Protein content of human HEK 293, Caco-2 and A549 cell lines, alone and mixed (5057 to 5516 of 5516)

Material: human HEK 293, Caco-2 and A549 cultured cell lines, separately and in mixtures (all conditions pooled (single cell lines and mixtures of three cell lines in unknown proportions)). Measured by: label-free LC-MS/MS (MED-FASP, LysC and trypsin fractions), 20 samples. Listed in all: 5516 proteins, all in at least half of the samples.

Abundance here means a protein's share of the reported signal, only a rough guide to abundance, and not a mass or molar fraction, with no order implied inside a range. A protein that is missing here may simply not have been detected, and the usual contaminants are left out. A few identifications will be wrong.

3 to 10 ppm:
symbol,accession
ABCA3,Q99758
ABCD4,O14678
ACSM3,Q53FZ2
AGFG2,O95081
AIF1L,Q9BQI0
AMZ2,Q86W34
ANAPC10,Q9UM13
ANKMY2,Q8IV38
ANKRD13A,Q8IZ07
ANKS1A,Q92625
ANPEP,P15144
AP4B1,Q9Y6B7
AP5S1,Q9NUS5
ARHGAP28,Q9P2N2
ARHGEF12,Q9NZN5
ARHGEF28,Q8N1W1
ARIH2,O95376
ARK2N,Q96B23
ARL15,Q9NXU5
ASB6,Q9NWX5
ATF2,P15336
ATP7B,P35670
AXL,P30530
BBC3,Q9BXH1
BCAS1,O75363
BCL10,O95999
BCL3,P20749
BET1,O15155
BORCS5,Q969J3
BPHL,Q86WA6
BRAP,Q7Z569
BRMS1,Q9HCU9
BST1,Q10588
BUB1,O43683
C5orf22,Q49AR2
CACNA2D1,P54289
CAMSAP2,Q08AD1
CASC3,O15234
CBX2,Q14781
CBX4,O00257
CCDC59,Q9P031
CD109,Q6YHK3
CD320,Q9NPF0
CD99L2,Q8TCZ2
CDC42BPG,Q6DT37
CDYL,Q9Y232
CEBPB,P17676
CEBPG,P53567
CELF2,O95319
CIAO2A,Q9H5X1
COA5,Q86WW8
COG2,Q14746
COL5A2,P05997
COMMD1,Q8N668
COMMD7,Q86VX2
CPNE7,Q9UBL6
CST3,P01034
CTNNA2,P26232
DAP,P51397
DCLK1,O15075
DCTN5,Q9BTE1
DCTN6,O00399
DDX11/DDX11L8,Q96FC9
DDX59,Q5T1V6
DGUOK,Q16854
DMXL2,Q8TDJ6
DNA2,P51530
DNAJB14,Q8TBM8
DOP1B,Q9Y3R5
DPCD,Q9BVM2
DUS2,Q9NX74
DYRK1A/DYRK1B,Q13627
EAPP,Q56P03
ENO3,P13929
ENOSF1,Q7L5Y1
ENPP1,P22413
EPHA1,P21709
EPHA7,Q15375
EPHB2,P29323
ERAP2,Q6P179
EZH2,Q15910
FAM111B,Q6SJ93
FAM118B,Q9BPY3
FAM210A,Q96ND0
FAM83H,Q6ZRV2
FBLN1,P23142
FBXL20,Q96IG2
FBXL8,Q96CD0
FBXO28,Q9NVF7
FCGBP,Q9Y6R7
FGD4,Q96M96
FILIP1,Q7Z7B0
FNDC3B,Q53EP0
FUNDC2,Q9BWH2
GABPB1,Q06547
GATM,P50440
GEMIN6,Q8WXD5
GGPS1,O95749
GJA1,P17302
GLTPD2,A6NH11
GNG2,P59768
GPC4,O75487
GPD1,P21695
GPR180,Q86V85
GRAMD1B,Q3KR37
GTF2A1,P52655
GTF2H2C/GTF2H2,Q6P1K8
GUK1,Q16774
H2AC25/H2AC4/H2AC7,Q7L7L0
HABP4,Q5JVS0
HAUS6,Q7Z4H7
HDDC3,Q8N4P3
HMGCR,P04035
HNF4A,P41235
HUS1,O60921
IBTK,Q9P2D0
IFT81,Q8WYA0
IMPA2,O14732
INPP5B,P32019
IRF2BPL,Q9H1B7
IRF9,Q00978
ISCA1,Q9BUE6
ITPKA,P23677
KAT8,Q9H7Z6
KIF20B,Q96Q89
KIFC3,Q9BVG8
KLC3,Q6P597
KRI1,Q8N9T8
L3HYPDH,Q96EM0
LHFPL2,Q6ZUX7
LIMCH1,Q9UPQ0
LRP10,Q7Z4F1
LRRC14,Q15048
MADD,Q8WXG6
MAP3K4,Q9Y6R4
MAPK9,P45984
MARK3,P27448
MAU2,Q9Y6X3
MBLAC2,Q68D91
MBTD1,Q05BQ5
MDK,P21741
MEAF6,Q9HAF1
MED16,Q9Y2X0
MEGF8,Q7Z7M0
MELTF,P08582
METTL14,Q9HCE5
METTL2B/METTL2A,Q6P1Q9
MFSD8,Q8NHS3
MICAL1,Q8TDZ2
MICALL1,Q8N3F8
MIDEAS,Q6PJG2
MITD1,Q8WV92
MMS22L,Q6ZRQ5
MOXD1,Q6UVY6
MRGBP,Q9NV56
MRPL35,Q9NZE8
MRPS18C,Q9Y3D5
MTFMT,Q96DP5
MUC5B,Q9HC84
NAA40,Q86UY6
NAF1,Q96HR8
NCAPH2,Q6IBW4
NCK1,P16333
NCS1,P62166
NDFIP2,Q9NV92
NECAP1,Q8NC96
NEK7,Q8TDX7
NEPRO,Q6NW34
NF2,P35240
NFKBIB,Q15653
NIPA2,Q8N8Q9
NMRAL1,Q9HBL8
NOL4L,Q96MY1
NRP1,O14786
NRP2,O60462
NTHL1,P78549
NUDT15,Q9NV35
OTUD5,Q96G74
OXNAD1,Q96HP4
PCOLCE,Q15113
PCSK6,P29122
PHKA1,P46020
PHLDB3,Q6NSJ2
PIAS1,O75925
PIKFYVE,Q9Y2I7
PINX1/SOX7,Q96BK5
PISD,Q9UG56
PKMYT1,Q99640
PLD2,O14939
PLPP6,Q8IY26
PLTP,P55058
POLR1D,Q9Y2S0
POLR3E,Q9NVU0
POMGNT2,Q8NAT1
POP4,O95707
PPIP5K2,O43314
PPP1R11,O60927
PPP1R3D,O95685
PRPF39,Q86UA1
PTGR2,Q8N8N7
PTPRG,P23470
PWWP2A,Q96N64
RAC3/RAC2,P60763
RAD18,Q9NS91
RAI1,Q7Z5J4
RBM33,Q96EV2
REEP3,Q6NUK4
RIGI,O95786
RIOK2,Q9BVS4
RMND1,Q9NWS8
RNF113A,O15541
RPUSD2,Q8IZ73
RSRC1,Q96IZ7
RSRC2,Q7L4I2
RTN4IP1,Q8WWV3
SEC11C,Q9BY50
SELENOF,O60613
SELENON,Q9NZV5
SERINC3,Q13530
SETX,Q7Z333
SH3PXD2B,A1X283
SHCBP1,Q8NEM2
SIRPA/SIRPB1,P78324
SLC19A3,Q9BZV2
SLC25A33,Q9BSK2
SLC39A10,Q9ULF5
SLC7A2,P52569
SLC9A6,Q92581
SLU7,O95391
SMPD2,O60906
SMYD2,Q9NRG4
SMYD3,Q9H7B4
SNCA,P37840
SNX19,Q92543
SORL1,Q92673
SP100,P23497
SPAST,Q9UBP0
SSNA1,O43805
STBD1,O95210
STING1,Q86WV6
STRN4,Q9NRL3
TAF6,P49848
TAF6L,Q9Y6J9
TAF7,Q15545
TAF9/TAF9B,Q16594
TANC1,Q9C0D5
TANK,Q92844
TAOK2,Q9UL54
TAX1BP1,Q86VP1
TBC1D20,Q96BZ9
TBC1D24,Q9ULP9
TEDC1,Q86SX3
TMEM223,A0PJW6
TMEM230,Q96A57
TMEM63B,Q5T3F8
TMEM87B,Q96K49
TMUB2,Q71RG4
TPCN1,Q9ULQ1
TRIM11,Q96F44
TRIM27,P14373
TRIM3,O75382
TRIP4,Q15650
TTC33,Q6PID6
TTC7B,Q86TV6
TVP23B/TVP23C,Q9NYZ1
UBR3,Q6ZT12
UHRF2,Q96PU4
UIMC1,Q96RL1
UNC13D,Q70J99
UQCC6,Q69YU5
URM1,Q9BTM9
USP16,Q9Y5T5
UTP23,Q9BRU9
VPS37A,Q8NEZ2
WDR37,Q9Y2I8
WDR91,A4D1P6
WDTC1,Q8N5D0
WIPF2,Q8TF74
ZCCHC2,Q9C0B9
ZCRB1,Q8TBF4
ZFTRAF1,P0DTL6
ZMYM4,Q5VZL5
ZNF330,Q9Y3S2
ZNF579,Q8NAF0
ZSWIM8,A7E2V4

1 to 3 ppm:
symbol,protein id
ABL2,P42684
ACBD6,Q9BR61
AFF4,Q9UHB7
AIM1L,E9PIR9
ALAS1,P13196
AP1S2,P56377
APAF1,O14727
APOBEC3F,Q8IUX4
AREG,P15514
ARFRP1,Q13795
ARHGAP26,Q9UNA1
ARHGEF11,O15085
AUH,Q13825
B4GALT5,O43286
BABAM1,Q9NWV8
BIRC5,O15392
BNIP2,Q12982
C19orf47,Q8N9M1
CCNL2,Q96S94
CD14,P08571
CDCA3,Q99618
CDH3,P22223
CDHR5,Q9HBB8
CGAS,Q8N884
CHKA,P35790
CLCN6,P51797
CLDN2,P57739
CLGN,O14967
CNEP1R1,Q8N9A8
COMMD6,Q7Z4G1
COPRS,Q9NQ92
CORO2A,Q92828
CTSV,O60911
CYB561D2,O14569
DCAF6,Q58WW2
DDR1,Q08345
DFFB,O76075
DGLUCY,Q7Z3D6
DHX33,Q9H6R0
DMXL1,Q9Y485
DNAJC16,Q9Y2G8
DSN1,Q9H410
DUS3L,Q96G46
EDNRB,P24530
ELL,P55199
ELMO3,Q96BJ8
EPM2AIP1,Q7L775
ERCC5,P28715
FAAP100,Q0VG06
FAM118A,Q9NWS6
FAM76B,Q5HYJ3
FAS,P25445
GABRA5/GABRA1,P31644
GALNT14,Q96FL9
GEMIN8,Q9NWZ8
GIPC2,Q8TF65
GPATCH11,Q8N954
GPRC5C,Q9NQ84
GRPEL2,Q8TAA5
GSKIP,Q9P0R6
HAUS1,Q96CS2
HAUS8,Q9BT25
HDAC8,Q9BY41
HGFAC,Q04756
ICAM1,P05362
KCNAB2,Q13303
KHDRBS3,O75525
KLF16,Q9BXK1
KLHDC4,Q8TBB5
L1CAM,P32004
LRRC58,Q96CX6
MAPT,P10636
MBTPS2,O43462
MCRIP2,Q9BUT9
MED31,Q9Y3C7
MEIS3P1/MEIS2/MEIS3,A6NDR6
MLPH,Q9BV36
MPDZ,O75970
MTERF3,Q96E29
MYO5B,Q9ULV0
NCOA3,Q9Y6Q9
NFATC2,Q13469
NFIC,P08651
NHSL3,Q9P206
NKAP,Q8N5F7
NMI,Q13287
NOL8,Q76FK4
NOPCHAP1,Q8N5I9
NR0B1,P51843
NT5C3B,Q969T7
NUDT2,P50583
NYNRIN,Q9P2P1
OGFOD2,Q6N063
P2RX4,Q99571
PALM3,A6NDB9
PDE8A,O60658
PDP2,Q9P2J9
PHC3,Q8NDX5
PHF10,Q8WUB8
PLA2G12B,Q9BX93
PLEKHA6,Q9Y2H5
POLR1F,Q3B726
PPP1R12C,Q9BZL4
PPP1R9A,Q9ULJ8
PRRC2B,Q5JSZ5
PTPRM,P28827
QSER1,Q2KHR3
RASAL2,Q9UJF2
RBKS,Q9H477
RHOF,Q9HBH0
RINL,Q6ZS11
RMC1,Q96DM3
RNASET2,O00584
RNF14,Q9UBS8
ROR1,Q01973
S100A8,P05109
S100A9,P06702
SC5D,O75845
SDC2,P34741
SIN3B,O75182
SKA1,Q96BD8
SKA3,Q8IX90
SLC18B1,Q6NT16
SLC47A1,Q96FL8
SLC4A2,P04920
SMAP2,Q8WU79
SMIM12,Q96EX1
SMTNL2,Q2TAL5
SPTLC3,Q9NUV7
SRR,Q9GZT4
STRIP1/STRIP2,Q5VSL9
STXBP6,Q8NFX7
SYNRG,Q9UMZ2
TCF20,Q9UGU0
TGFBR1,P36897
TIMM8A,O60220
TLE1,Q04724
TLK1,Q9UKI8
TMEM141,Q96I45
TMEM222,Q9H0R3
TMEM30B,Q3MIR4
TMEM51,Q9NW97
TMEM62,Q0P6H9
TMEM68,Q96MH6
TNRC6B,Q9UPQ9
TP53I11,E9PIK4
TRAPPC2B/TRAPPC2,P0DI82
TRIAP1,O43715
TRPM7,Q96QT4
TRUB2,O95900
TTC5,Q8N0Z6
TTL,Q8NG68
TYK2,P29597
UBASH3B,Q8TF42
UBL7,Q96S82
UNC119,Q13432
UNK,Q9C0B0
UPK1B,O75841
WASHC2A,Q641Q2
WDFY3,Q8IZQ1
WDR54,Q9H977
WRAP73,Q9P2S5
ZBTB8OS,Q8IWT0
ZC2HC1A,Q96GY0
ZDHHC13,Q8IUH4
ZFAND6,Q6FIF0
ZNF629,Q9UEG4
ZNHIT6,Q9NWK9

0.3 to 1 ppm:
gene,protein id
C1GALT1C1,Q96EU7
FOXJ3,Q9UPW0
INTS12,Q96CB8
LIMD2,Q9BT23
PRKCZ,Q05513
RAD51AP1,Q96B01
SALL2,Q9Y467